Title: ELAVL1, ELAV-like protein, Macaca mulatta

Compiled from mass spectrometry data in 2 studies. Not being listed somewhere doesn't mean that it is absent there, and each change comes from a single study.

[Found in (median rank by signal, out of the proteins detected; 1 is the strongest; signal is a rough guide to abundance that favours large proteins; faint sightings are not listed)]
  thymus; no. 290 of 6800 (1 study)
  fallopian tube; no. 410 of 6400 (1 study)
  ovary; no. 380 of 4400 (1 study)
  spleen; no. 500 of 6400 (1 study)
  duodenum; no. 520 of 5900 (1 study)
  uterus; no. 490 of 4800 (1 study)
  pituitary gland; no. 610 of 7200 (1 study)
  adrenal gland; no. 620 of 7100 (1 study)
  cecum; no. 630 of 6500 (1 study)
  lung; no. 690 of 6200 (1 study)
  stomach; no. 780 of 6600 (1 study)
  thyroid gland; no. 720 of 5000 (1 study)
  skin of back; no. 750 of 5300 (1 study)
  kidney; no. 820 of 5900 (1 study)
  ileocecum; no. 780 of 5300 (1 study)
  aortic arch; no. 770 of 4800 (1 study)
  facial skin; no. 740 of 3400 (1 study)
  supramarginal gyrus; no. 1000 of 6200 (1 study)
  pancreas; no. 990 of 5300 (1 study)
  superior temporal gyrus; no. 1200 of 6000 (1 study)
  hippocampus; no. 1200 of 5800 (1 study)
  carotid artery; no. 1000 of 4500 (1 study)
  frontal pole; no. 1300 of 6000 (1 study)
  hypothalamus; no. 1400 of 6100 (1 study)
  femoral artery; no. 1100 of 3500 (1 study)
  liver; no. 1300 of 4900 (1 study)
  heart; no. 1300 of 3300 (1 study)
  primary visual cortex; no. 820 of 1200 (1 study)
  femoral vein; no. 1400 of 3300 (1 study)
  skeletal muscle; no. 1400 of 2000 (1 study)